UCHL5 Ubiquitin carboxyl-terminal hydrolase, Chlorocebus sabaeus [A0A0D9RLR3]

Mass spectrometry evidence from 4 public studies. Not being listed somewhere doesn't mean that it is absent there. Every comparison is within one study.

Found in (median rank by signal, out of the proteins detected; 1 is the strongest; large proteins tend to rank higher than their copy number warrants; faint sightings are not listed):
  COS-7 cells | #1700 of 7900 (1 study)
  Vero E6 cells | #2700 of 5100 (2 studies, 2100 to 3300)
  Vero E6 cells (Chlorocebus sabaeus with Severe acute respiratory syndrome coronavirus 2) | #2600 of 4400 (3 studies, 2300 to 2700)